== Proteins in a membrane-enriched fraction of Pseudomonas putida BIRD-1 ΔaepXVW grown with high phosphate (rows 1–306 of 2450) ==

Pseudomonas putida BIRD-1 is a soil bacterium that can use 2-aminoethylphosphonate (2AEP), a natural compound with a carbon–phosphorus bond, as a source of nitrogen or phosphorus. This strain lacks AepXVW, an ABC transporter that takes up 2AEP. Cells were grown on succinate with ammonium and ample phosphate, then disrupted by sonication, and the membranes were collected by ultracentrifugation.

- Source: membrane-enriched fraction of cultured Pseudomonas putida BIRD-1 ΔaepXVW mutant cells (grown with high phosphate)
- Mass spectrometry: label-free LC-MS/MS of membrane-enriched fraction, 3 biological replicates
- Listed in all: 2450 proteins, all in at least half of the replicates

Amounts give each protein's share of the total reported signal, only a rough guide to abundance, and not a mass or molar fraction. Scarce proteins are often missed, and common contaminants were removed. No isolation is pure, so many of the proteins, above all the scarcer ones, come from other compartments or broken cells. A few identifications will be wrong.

tuf_2 [embl-cds:ADR58183]: 4.5%; oprF [embl-cds:ADR61156]: 4%; fpvA [embl-cds:ADR59302]: 3%; arcA [embl-cds:ADR58733]: 1.7%; fusA [embl-cds:ADR58182]: 1.4%; oprD [embl-cds:ADR58923]: 1.3%; PPUBIRD1_0811 (Hypothetical protein, conserved) [embl-cds:ADR58497]: 1.2%; PPUBIRD1_3225 (Glutaminase-asparaginase) [embl-cds:ADR60824]: 1.2%; PPUBIRD1_0964 (Hypothetical protein, conserved) [embl-cds:ADR58648]: 1.1%; oprL [embl-cds:ADR58941]: 1.1%; fumC [embl-cds:ADR58679]: 1%; PPUBIRD1_0435 (Hypothetical protein, conserved) [embl-cds:ADR58129]: 1%; rpsA [embl-cds:ADR61428]: 0.98%; PPUBIRD1_1803 (Isocitrate dehydrogenase) [embl-cds:ADR59466]: 0.93%; aceE [embl-cds:ADR58070]: 0.87%; PPUBIRD1_1380 (TolC family type I secretion outer membrane protein) [embl-cds:ADR59056]: 0.65%.
PPUBIRD1_0285 (LysM domain/BON superfamily protein) [embl-cds:ADR57988]: 0.63%; atpB [embl-cds:ADR57769]: 0.63%; PPUBIRD1_0594 (Aldehyde dehydrogenase) [embl-cds:ADR58285]: 0.63%; rpoB [embl-cds:ADR58178]: 0.62%; PPUBIRD1_1664 (Dihydrolipoamide succinyltransferase) [embl-cds:ADR59332]: 0.61%; groEL [embl-cds:ADR61779]: 0.59%; PPUBIRD1_2049 (Hypothetical protein) [embl-cds:ADR59696]: 0.57%; rpoC [embl-cds:ADR58179]: 0.52%; rplJ [embl-cds:ADR58176]: 0.51%; PPUBIRD1_3574 (NAD-glutamate dehydrogenase) [embl-cds:ADR61166]: 0.51%; sucC [embl-cds:ADR59334]: 0.5%; PPUBIRD1_2432 (Outer membrane ferric siderophore receptor, putative) [embl-cds:ADR60060]: 0.49%; rplE [embl-cds:ADR58197]: 0.46%; PPUBIRD1_1134 (Anti-oxidant AhpCTSA family protein) [embl-cds:ADR58816]: 0.46%; atpA [embl-cds:ADR57771]: 0.45%; sucA [embl-cds:ADR59331]: 0.42%.
htpG [embl-cds:ADR59340]: 0.41%; infB [embl-cds:ADR61986]: 0.39%; PPUBIRD1_4079 (NADH:flavin oxidoreductase/NADH oxidase) [embl-cds:ADR61661]: 0.39%; rplA [embl-cds:ADR58175]: 0.38%; PPUBIRD1_1167 (OmpA/MotB domain protein) [embl-cds:ADR58849]: 0.38%; pepA [embl-cds:ADR58713]: 0.38%; pckA [embl-cds:ADR57983]: 0.36%; rpsB [embl-cds:ADR61607]: 0.36%; PPUBIRD1_1121 (Extracellular solute-binding protein) [embl-cds:ADR58803]: 0.36%; atpF [embl-cds:ADR57773]: 0.36%; aceF [embl-cds:ADR58069]: 0.35%; rplB [embl-cds:ADR58188]: 0.34%; arcC [embl-cds:ADR58731]: 0.34%; serA [embl-cds:ADR62496]: 0.34%; PPUBIRD1_4409 (Polyribonucleotide nucleotidyltransferase) [embl-cds:ADR61982]: 0.33%; glnA [embl-cds:ADR62388]: 0.33%.
PPUBIRD1_1087 (Phosphoribosylformylglycinamidine synthase) [embl-cds:ADR58769]: 0.33%; rplC [embl-cds:ADR58185]: 0.32%; phaF [embl-cds:ADR62349]: 0.31%; PPUBIRD1_2587 (Hypothetical protein, conserved) [embl-cds:ADR60212]: 0.31%; dnaK [embl-cds:ADR62002]: 0.31%; rpsC [embl-cds:ADR58191]: 0.3%; sucD [embl-cds:ADR59335]: 0.3%; accC_2 [embl-cds:ADR58298]: 0.29%; sdhA [embl-cds:ADR59329]: 0.29%; PPUBIRD1_4761 (Adenosylhomocysteinase) [embl-cds:ADR62318]: 0.29%; PPUBIRD1_2431 (Hypothetical protein, conserved) [embl-cds:ADR60059]: 0.28%; rplF [embl-cds:ADR58200]: 0.28%; PPUBIRD1_1465 (Flagellin) [embl-cds:ADR59137]: 0.28%; gap_2 [embl-cds:ADR61098]: 0.28%; PPUBIRD1_3347 (Aconitate hydratase 2) [embl-cds:ADR60943]: 0.27%; PPUBIRD1_4113 (TonB-dependent receptor) [embl-cds:ADR61695]: 0.27%.
PPUBIRD1_1649 (Electron transfer flavoprotein, beta subunit) [embl-cds:ADR59317]: 0.27%; PPUBIRD1_3719 (Ribonuclease) [embl-cds:ADR61308]: 0.27%; carB [embl-cds:ADR61998]: 0.26%; rplM [embl-cds:ADR61824]: 0.25%; PPUBIRD1_1637 (Dipeptidase, putative) [embl-cds:ADR59306]: 0.25%; PPUBIRD1_4541 (Superfamily I DNA/RNA helicase-like protein) [embl-cds:ADR62104]: 0.25%; gabT [embl-cds:ADR57943]: 0.25%; rpsD [embl-cds:ADR58209]: 0.25%; lpdG [embl-cds:ADR59333]: 0.24%; PPUBIRD1_4796 (Poly(hydroxyalkanoate) granule-associated protein) [embl-cds:ADR62350]: 0.24%; PPUBIRD1_1430 (Aspartokinase) [embl-cds:ADR59103]: 0.24%; PPUBIRD1_4625 (TonB-dependent copper receptor) [embl-cds:ADR62186]: 0.24%; PPUBIRD1_4710 (TolC family type I secretion outer membrane protein) [embl-cds:ADR62268]: 0.24%; argI [embl-cds:ADR58732]: 0.24%; PPUBIRD1_0810 (Acyl-CoA synthetase) [embl-cds:ADR58496]: 0.23%; maeB [embl-cds:ADR62427]: 0.23%.
gabD [embl-cds:ADR57942]: 0.23%; tig [embl-cds:ADR60981]: 0.23%; rplO [embl-cds:ADR58204]: 0.23%; rplR [embl-cds:ADR58201]: 0.23%; tsf [embl-cds:ADR61606]: 0.22%; pykA [embl-cds:ADR61778]: 0.22%; PPUBIRD1_1626 (Diaminobutyrate--2-oxoglutarate aminotransferase) [embl-cds:ADR59296]: 0.22%; valS [embl-cds:ADR58710]: 0.22%; PPUBIRD1_0767 (50S ribosomal protein L25) [embl-cds:ADR58453]: 0.22%; rplS [embl-cds:ADR61676]: 0.22%; clpB [embl-cds:ADR58366]: 0.22%; rpsH [embl-cds:ADR58199]: 0.22%; murE [embl-cds:ADR61808]: 0.21%; glcB [embl-cds:ADR58087]: 0.21%; PPUBIRD1_0714 (Uncharacterized ABC transporter ATP-binding protein HI1252) [embl-cds:ADR58402]: 0.21%; rpoA [embl-cds:ADR58210]: 0.21%.
rplD [embl-cds:ADR58186]: 0.21%; rho [embl-cds:ADR62558]: 0.21%; rplK [embl-cds:ADR58174]: 0.21%; guaB [embl-cds:ADR58763]: 0.2%; alaS [embl-cds:ADR59102]: 0.2%; rpsG [embl-cds:ADR58181]: 0.2%; metK [embl-cds:ADR62309]: 0.19%; aspS [embl-cds:ADR58930]: 0.19%; hupB [embl-cds:ADR60977]: 0.19%; argG [embl-cds:ADR58820]: 0.19%; ppsA [embl-cds:ADR61164]: 0.19%; fda [embl-cds:ADR62302]: 0.19%; PPUBIRD1_3161 (TonB-dependent siderophore receptor) [embl-cds:ADR60765]: 0.19%; ftsA [embl-cds:ADR61799]: 0.19%; hflK [embl-cds:ADR62237]: 0.18%; tyrB_2 [embl-cds:ADR61285]: 0.18%.
hflC [embl-cds:ADR62236]: 0.18%; PPUBIRD1_0035 (Cyclopropane-fatty-acyl-phospholipid synthase) [embl-cds:ADR57745]: 0.18%; PPUBIRD1_0812 (Hypothetical protein, conserved) [embl-cds:ADR58498]: 0.18%; PPUBIRD1_1177 (17 kDa surface antigen) [embl-cds:ADR58859]: 0.18%; PPUBIRD1_3903 (Peptidylprolyl isomerase FKBP-type) [embl-cds:ADR61489]: 0.18%; nusA [embl-cds:ADR61987]: 0.18%; pyrG [embl-cds:ADR61588]: 0.18%; PPUBIRD1_4380 (Acetolactate synthase isozyme 3 large subunit) [embl-cds:ADR61953]: 0.18%; PPUBIRD1_1650 (Electron transfer flavoprotein alpha subunit) [embl-cds:ADR59318]: 0.17%; guaA [embl-cds:ADR58764]: 0.17%; pvdE [embl-cds:ADR59303]: 0.17%; rplN [embl-cds:ADR58195]: 0.16%; rplI [embl-cds:ADR62224]: 0.16%; PPUBIRD1_1247 (Ferritin Dps family protein) [embl-cds:ADR58927]: 0.16%; ntrC [embl-cds:ADR62391]: 0.16%; glgP [embl-cds:ADR62383]: 0.16%.
rpsE [embl-cds:ADR58202]: 0.16%; proS [embl-cds:ADR58922]: 0.16%; oprQ [embl-cds:ADR57998]: 0.16%; PPUBIRD1_4833 (GTP-binding protein typA/BipA) [embl-cds:ADR62386]: 0.16%; rpoD [embl-cds:ADR58118]: 0.15%; glyA_2 [embl-cds:ADR58399]: 0.15%; fadE [embl-cds:ADR61321]: 0.15%; PPUBIRD1_1611 (Siderophore biosynthesis protein) [embl-cds:ADR59281]: 0.15%; dacA [embl-cds:ADR62148]: 0.15%; phaA [embl-cds:ADR62345]: 0.15%; PPUBIRD1_1739 (Elongation factor G 2) [embl-cds:ADR59405]: 0.15%; PPUBIRD1_4808 (Methyl-accepting chemotaxis sensory transducer) [embl-cds:ADR62362]: 0.15%; PPUBIRD1_5072 (Aldehyde dehydrogenase family protein) [embl-cds:ADR62619]: 0.15%; purB [embl-cds:ADR59461]: 0.15%; rplP [embl-cds:ADR58192]: 0.15%; purA [embl-cds:ADR62234]: 0.15%.
PPUBIRD1_4365 (Methylmalonate-semialdehyde dehydrogenase) [embl-cds:ADR61939]: 0.15%; accA [embl-cds:ADR61591]: 0.15%; ftsZ [embl-cds:ADR61798]: 0.15%; PPUBIRD1_0799 (Putative lipoprotein) [embl-cds:ADR58485]: 0.15%; ftsH [embl-cds:ADR61993]: 0.14%; rplU [embl-cds:ADR58416]: 0.14%; tktA [embl-cds:ADR62307]: 0.14%; glnK [embl-cds:ADR62577]: 0.14%; rpmA [embl-cds:ADR58417]: 0.14%; PPUBIRD1_0620 (Uncharacterized lipoprotein yfhM) [embl-cds:ADR58310]: 0.14%; glyS [embl-cds:ADR57798]: 0.14%; pheT [embl-cds:ADR60807]: 0.14%; PPUBIRD1_0260 (Outer membrane porin) [embl-cds:ADR57964]: 0.14%; rpsJ [embl-cds:ADR58184]: 0.14%; PPUBIRD1_0442 (LPS-assembly protein lptD) [embl-cds:ADR58136]: 0.14%; PPUBIRD1_4016 (Surface antigen (D15)) [embl-cds:ADR61599]: 0.14%.
fabG_2 [embl-cds:ADR61298]: 0.13%; PPUBIRD1_2606 (Lipopolysaccharide biosynthesis protein) [embl-cds:ADR60231]: 0.13%; PPUBIRD1_1734 (Isocitrate lyase) [embl-cds:ADR59400]: 0.13%; rpsP [embl-cds:ADR61679]: 0.13%; lysS [embl-cds:ADR61645]: 0.13%; PPUBIRD1_0754 (Isochorismatase superfamily hydrolase) [embl-cds:ADR58440]: 0.13%; PPUBIRD1_4115 (Quinoprotein glucose dehydrogenase A) [embl-cds:ADR61697]: 0.13%; phaC [embl-cds:ADR62347]: 0.13%; PPUBIRD1_3846 (DNA gyrase subunit A) [embl-cds:ADR61433]: 0.13%; secA_2 [embl-cds:ADR61795]: 0.12%; zipA [embl-cds:ADR59250]: 0.12%; PPUBIRD1_0985 (Rod shape-determining protein MreB) [embl-cds:ADR58668]: 0.12%; tuf [embl-cds:ADR58171]: 0.12%; PPUBIRD1_3796 (Alcohol dehydrogenase, zinc-containing) [embl-cds:ADR61384]: 0.12%; PPUBIRD1_0642 (Short chain dehydrogenase) [embl-cds:ADR58332]: 0.12%; PPUBIRD1_4331 (Putative reductase) [embl-cds:ADR61906]: 0.12%.
rpsI [embl-cds:ADR61823]: 0.12%; purC [embl-cds:ADR58958]: 0.12%; minD [embl-cds:ADR61470]: 0.12%; fabG [embl-cds:ADR58321]: 0.12%; gltA [embl-cds:ADR59326]: 0.12%; rpsM [embl-cds:ADR58207]: 0.12%; algP [embl-cds:ADR57929]: 0.12%; PPUBIRD1_1629 (Linear gramicidin synthase subunit B) [embl-cds:ADR59299]: 0.11%; purH [embl-cds:ADR62167]: 0.11%; rplX [embl-cds:ADR58196]: 0.11%; PPUBIRD1_0721 (ATP-dependent protease, putative) [embl-cds:ADR58408]: 0.11%; rpsR [embl-cds:ADR62226]: 0.11%; rpmB [embl-cds:ADR62623]: 0.11%; gyrB [embl-cds:ADR57787]: 0.11%; fpr [embl-cds:ADR61561]: 0.11%; PPUBIRD1_3755 (OsmC family protein) [embl-cds:ADR61344]: 0.11%.
ndk [embl-cds:ADR58584]: 0.11%; nrdA [embl-cds:ADR58902]: 0.11%; argS [embl-cds:ADR62431]: 0.11%; PPUBIRD1_1802 (Isocitrate dehydrogenase) [embl-cds:ADR59465]: 0.11%; cysNC [embl-cds:ADR61833]: 0.11%; PPUBIRD1_4088 (Threonine synthase) [embl-cds:ADR61670]: 0.11%; gatA [embl-cds:ADR58666]: 0.11%; PPUBIRD1_0852 (Surface adhesion protein, putative) [embl-cds:ADR58537]: 0.11%; rpmD [embl-cds:ADR58203]: 0.11%; PPUBIRD1_2147 (FAD-dependent pyridine nucleotide-disulfide oxidoreductase) [embl-cds:ADR59786]: 0.1%; thrS [embl-cds:ADR60812]: 0.1%; ttgA [embl-cds:ADR61753]: 0.1%; PPUBIRD1_3677 (Peptidoglycan-binding LysM) [embl-cds:ADR61267]: 0.1%; PPUBIRD1_0960 (Hypothetical protein, conserved) [embl-cds:ADR58644]: 0.1%; fbp [embl-cds:ADR62382]: 0.1%; clpP [embl-cds:ADR60980]: 0.1%.
amtB [embl-cds:ADR62576]: 0.1%; lon [embl-cds:ADR60978]: 0.1%; potG [embl-cds:ADR62522]: 0.099%; glmS [embl-cds:ADR57765]: 0.099%; ttgC [embl-cds:ADR61755]: 0.099%; adk [embl-cds:ADR61635]: 0.098%; PPUBIRD1_2060 (Catalase-peroxidase) [embl-cds:ADR59706]: 0.097%; PPUBIRD1_1276 (Hypothetical protein, conserved) [embl-cds:ADR58956]: 0.097%; rplV [embl-cds:ADR58190]: 0.097%; PPUBIRD1_4563 (Acyl-CoA dehydrogenase domain-containing protein) [embl-cds:ADR62126]: 0.096%; putA [embl-cds:ADR62288]: 0.096%; clpA [embl-cds:ADR59469]: 0.095%; PPUBIRD1_0101 (Alcohol dehydrogenase) [embl-cds:ADR57810]: 0.095%; PPUBIRD1_1980 (Periplasmic solute binding protein) [embl-cds:ADR59628]: 0.095%; PPUBIRD1_4230 (UDP-N-acetylmuramoylalanyl-D-glutamyl-2, 6-diaminopimelate--D-alanyl-D-alanyl ligase) [embl-cds:ADR61807]: 0.094%; PPUBIRD1_4237 (LppC family lipoprotein) [embl-cds:ADR61814]: 0.094%.
iscS [embl-cds:ADR58577]: 0.094%; PPUBIRD1_5099 (TonB-system energizer ExbB type-1) [embl-cds:ADR62646]: 0.093%; PPUBIRD1_4513 (Alcohol dehydrogenase, zinc-containing) [embl-cds:ADR62080]: 0.093%; gstE [embl-cds:ADR57919]: 0.092%; PPUBIRD1_2001 (Multi-sensor hybrid histidine kinase) [embl-cds:ADR59649]: 0.092%; PPUBIRD1_4248 (Aldo/keto reductase) [embl-cds:ADR61825]: 0.092%; rplW [embl-cds:ADR58187]: 0.092%; rpsU [embl-cds:ADR58121]: 0.091%; purM [embl-cds:ADR61535]: 0.091%; PPUBIRD1_1636 (Aminotransferase, class V) [embl-cds:ADR59305]: 0.09%; atpG [embl-cds:ADR57770]: 0.09%; purF [embl-cds:ADR61260]: 0.09%; PPUBIRD1_0634 (Methyl-accepting chemotaxis sensory transducer) [embl-cds:ADR58324]: 0.089%; pepN [embl-cds:ADR61224]: 0.088%; PPUBIRD1_4578 (Rare lipoprotein B) [embl-cds:ADR62140]: 0.088%; ptsP [embl-cds:ADR62486]: 0.088%.
suhB [embl-cds:ADR58573]: 0.088%; PPUBIRD1_4669 (Ribonuclease R) [embl-cds:ADR62229]: 0.088%; PPUBIRD1_3860 (Hypothetical protein, conserved) [embl-cds:ADR61447]: 0.087%; hom [embl-cds:ADR61671]: 0.087%; leuA [embl-cds:ADR58757]: 0.087%; PPUBIRD1_1639 (RND efflux transporter) [embl-cds:ADR59308]: 0.087%; serS [embl-cds:ADR59477]: 0.086%; nusG [embl-cds:ADR58173]: 0.086%; PPUBIRD1_0514 (30S ribosomal protein S11) [embl-cds:ADR58208]: 0.086%; PPUBIRD1_4538 (Hypothetical protein, conserved) [embl-cds:ADR62101]: 0.086%; nadE [embl-cds:ADR62218]: 0.084%; PPUBIRD1_2528 (Aldo/keto reductase) [embl-cds:ADR60153]: 0.084%; glmU [embl-cds:ADR57767]: 0.084%; argB [embl-cds:ADR62630]: 0.084%; PPUBIRD1_4253 (Hypothetical protein, conserved) [embl-cds:ADR61830]: 0.083%; argA [embl-cds:ADR62528]: 0.083%.
PPUBIRD1_1677 (3-oxoacyl-(acyl carrier protein) synthase I) [embl-cds:ADR59344]: 0.083%; PPUBIRD1_3491 (VacJ family lipoprotein) [embl-cds:ADR61084]: 0.082%; PPUBIRD1_3464 (Universal stress protein) [embl-cds:ADR61059]: 0.082%; malQ [embl-cds:ADR59436]: 0.082%; pprA [embl-cds:ADR57921]: 0.082%; PPUBIRD1_3351 (Methylcitrate synthase) [embl-cds:ADR60947]: 0.082%; PPUBIRD1_5013 (Polyphosphate kinase) [embl-cds:ADR62561]: 0.082%; PPUBIRD1_4384 (Hypothetical protein, conserved) [embl-cds:ADR61957]: 0.082%; PPUBIRD1_4727 (Carbamoyltransferase) [embl-cds:ADR62285]: 0.081%; PPUBIRD1_3928 (Membrane protein involved in aromatic hydrocarbon degradation) [embl-cds:ADR61513]: 0.08%; cynT [embl-cds:ADR57837]: 0.079%; PPUBIRD1_1200 (Acetolactate synthase) [embl-cds:ADR58882]: 0.079%; rplQ [embl-cds:ADR58211]: 0.079%; murA [embl-cds:ADR58699]: 0.078%; PPUBIRD1_4077 (Gamma-aminobutyraldehyde dehydrogenase) [embl-cds:ADR61659]: 0.078%; ubiE [embl-cds:ADR62353]: 0.078%.
ndh [embl-cds:ADR58367]: 0.076%; bkdB [embl-cds:ADR59112]: 0.076%; pgm [embl-cds:ADR62397]: 0.076%; hslU [embl-cds:ADR62343]: 0.076%; PPUBIRD1_0434 (Hypothetical protein, conserved) [embl-cds:ADR58128]: 0.076%; mqo3 [embl-cds:ADR60423]: 0.075%; PPUBIRD1_0548 (Efflux ABC transporter ATP-binding protein) [embl-cds:ADR58240]: 0.075%; PPUBIRD1_3828 (Polysaccharide biosynthesis protein CapD) [embl-cds:ADR61415]: 0.075%; lpxC [embl-cds:ADR61797]: 0.075%; PPUBIRD1_4270 (PhoH family protein) [embl-cds:ADR61846]: 0.074%; prsA [embl-cds:ADR58454]: 0.074%; rpsN [embl-cds:ADR58198]: 0.074%; prc [embl-cds:ADR61484]: 0.074%; hemY [embl-cds:ADR57925]: 0.074%; mscL [embl-cds:ADR61915]: 0.073%; fadD2 [embl-cds:ADR59026]: 0.073%.
PPUBIRD1_1118 (ABC transporter related protein) [embl-cds:ADR58800]: 0.072%; pgi [embl-cds:ADR61975]: 0.072%; PPUBIRD1_3381 (PpiC-type peptidyl-prolyl cis-trans isomerase) [embl-cds:ADR60976]: 0.071%; PPUBIRD1_1638 (Hypothetical protein, conserved) [embl-cds:ADR59307]: 0.071%; PPUBIRD1_0918 (FecA-like outer membrane receptor) [embl-cds:ADR58602]: 0.07%; glgB [embl-cds:ADR59430]: 0.07%; PPUBIRD1_3827 (DTDP-glucose 4,6-dehydratase) [embl-cds:ADR61414]: 0.07%; galU [embl-cds:ADR59607]: 0.07%; opdA [embl-cds:ADR57833]: 0.069%; PPUBIRD1_0755 (Hypothetical protein, conserved) [embl-cds:ADR58441]: 0.069%; PPUBIRD1_4426 (Carbamoyl-phosphate synthase small chain) [embl-cds:ADR61999]: 0.069%; ilvC [embl-cds:ADR61951]: 0.069%; PPUBIRD1_4635 (Curved DNA-binding protein) [embl-cds:ADR62196]: 0.068%; fadB_3 [embl-cds:ADR61111]: 0.068%; fleQ [embl-cds:ADR59142]: 0.067%; PPUBIRD1_0907 (Outer membrane assembly lipoprotein YfgL) [embl-cds:ADR58591]: 0.067%.
purT [embl-cds:ADR61684]: 0.067%; acnA [embl-cds:ADR61132]: 0.066%.

Outer membrane porins and lipoproteins (OprF, OprD, OprL, a TolC-family protein) and the siderophore receptor FpvA rank near the top. Elongation factors, ribosomal proteins and TCA cycle enzymes are also abundant, so this is a crude membrane pellet that still carries much cytoplasmic material.